# rapZ – RNase adapter protein RapZ in Proteus mirabilis [Q9ZA87]

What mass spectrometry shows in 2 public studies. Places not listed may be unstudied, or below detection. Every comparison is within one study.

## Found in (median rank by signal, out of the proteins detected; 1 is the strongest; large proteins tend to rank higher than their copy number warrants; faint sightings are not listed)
* cultured cells [rank 400 of 1700 (1 study)]
* biofilm (Proteus mirabilis with Enterococcus faecalis) [rank 2300 of 5000 (1 study)]
* biofilm (Proteus mirabilis with Escherichia coli) [rank 2600 of 5300 (1 study)]
* biofilm (Proteus mirabilis with Escherichia coli with Enterococcus faecalis) [rank 2700 of 5700 (1 study)]